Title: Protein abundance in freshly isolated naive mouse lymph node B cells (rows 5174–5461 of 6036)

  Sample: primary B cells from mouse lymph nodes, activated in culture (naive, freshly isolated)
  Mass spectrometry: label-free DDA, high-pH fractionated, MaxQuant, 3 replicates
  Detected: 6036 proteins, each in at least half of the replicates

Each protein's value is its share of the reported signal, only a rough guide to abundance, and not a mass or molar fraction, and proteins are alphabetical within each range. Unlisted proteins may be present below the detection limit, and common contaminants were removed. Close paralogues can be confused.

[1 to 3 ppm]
  Aar2
  Abcb8
  Abcd3
  Acp5
  Actr6
  Adnp2
  Akt3
  Alcam
  Aldh7a1
  Alg12
  Als2
  Amfr
  Ammecr1l
  Ankrd54
  Arl2bp
  Asnsd1
  Atpaf2
  B4galt1
  Bap1
  Basp1
  Bcl3
  Bnip3l
  Bst2
  Btg1
  C1qtnf3
  C2cd3
  Cabin1
  Cand2
  Ccdc127
  Ccnc
  Ccsap
  Ceacam1
  Cebpg
  Cenpf
  Cep152
  Cep68
  Cep97
  Cfap298
  Cfap36
  Ciao2a
  Cir1
  Clasrp
  Cmc1
  Cmip
  Cnot4
  Coa3
  Coil
  Col18a1
  Commd8
  Cox15
  Cox16
  Cox7a2
  Csrp2
  Dalrd3
  Dcakd
  Dclk2
  Ddx19b
  Dennd11
  Depdc5
  Dgcr8
  Dgke
  Dnaaf5
  Dnajc24
  Dnase2
  Dnmt3a
  Dohh
  Dolpp1
  Dpy19l3
  Dusp28
  E4f1
  Eaf1
  Ell
  Elmod2
  Elp5
  Entpd1
  F8a1
  Fam120c
  Fam169b
  Fam177a1
  Fam3a
  Fastkd1
  Fastkd3
  Fbxo28
  Fchsd1
  Fgg
  Flcn
  Foxj3
  Foxo3
  Fpgs
  Fuca1
  Gan
  Gatad1
  Gcsh
  Gemin6
  Golph3l
  Gon4l
  Gpcpd1
  Gramd2b
  Gse1
  H6pd
  Haus8
  Hbs1l
  Hdac5
  Hdac8
  Herpud1
  Hide1
  Higd1a
  Hivep2
  Hmgcs1
  Hsd17b7
  Hsh2d
  Hspa13
  Il21r
  Ino80e
  Inpp4b
  Irak1
  Itga6
  Jmjd7
  Kbtbd2
  Kiaa0753
  Klf16
  Kmt2c
  Lcmt2
  Lin9
  Lipt1
  Lmtk2
  Lpar2
  Lsm14b
  Mad2l1bp
  Maf1
  Mafk
  Map4k5
  Mapk7
  Mbp
  Mbtd1
  Med11
  Med19
  Med22
  Mettl2
  Micu1
  Mien1
  Mipep
  Mknk1
  Mlx
  Mob3c
  Mocs1
  Mospd2
  Mrpl10
  Mrtfa
  Mtatp8
  Mtg1
  Myh2
  N4bp1
  Nadk
  Nckipsd
  Nde1
  Ndufb1
  Nkiras2
  Noa1
  Nprl2
  Nras
  Nsd1
  Ntaq1
  Nudt14
  Nufip2
  Numb
  Nup42
  Orc2
  Ormdl1
  Ig heavy chain V region 441 (P01806)
  P2ry10
  Papolg
  Pcbp3
  Pcyox1l
  Pdf
  Pgs1
  Phc3
  Phf12
  Pibf1
  Pigu
  Pik3r2
  Pirb
  Plekha1
  Pmvk
  Polr2j
  Polr3h
  Polr3k
  Pon3
  Ppp1r14b
  Prkar2a
  Psmb5
  Ptcd1
  Ptpmt1
  Pxdc1
  Pygm
  Uncharacterized protein C2orf42 homolog (Q8R3C1)
  Bombesin receptor-activated protein C6orf89 homolog (Q99KU6)
  UPF0690 protein C1orf52 homolog (Q9CWU4)
  Rab27a
  Rabac1
  Rabl3
  Rap1gap2
  Rap2b
  Rapgef5
  Relch
  Resf1
  Retreg2
  Rfxank
  Rnf123
  Rpl37
  Rpusd3
  Rrm2b
  Rufy2
  Samd1
  Scap
  Sdhaf1
  Selenoi
  Senp6
  Serhl
  Sgf29
  Sh3tc1
  Sirt6
  Slain1
  Slamf7
  Slc25a25
  Slc25a32
  Slc35e1
  Slc38a1
  Slc38a10
  Slfn8
  Smn1
  Spib
  Stard7
  Supt20h
  Svil
  Syne1
  Taf11
  Tango6
  Tarbp2
  Tbc1d20
  Tcf12
  Tefm
  Telo2
  Tf
  Tfap4
  Tm9sf1
  Tmem126b
  Tmem260
  Tnfaip3
  Tnfrsf13b
  Topbp1
  Tor1aip2
  Tpm2
  Trim12a
  Trim32
  Trmt11
  Tspyl1
  Ttc14
  Ttc4
  Ube2a
  Ube2s
  Ubl7
  Ubn1
  Ubr3
  Uqcc1
  Uri1
  Usp12
  Usp36
  Vmp1
  Wdfy2
  Wdr20
  Wdr45b
  Yipf6
  Zbtb1
  Zbtb40
  Zbtb9
  Zc3h7a
  Zcchc7
  Zdhhc18
  Zer1
  Zfc3h1
  Zfp36l1
  Zfp646
  Zfyve1
  Zmat1
  Znf639
  Zrsr2
  Zscan26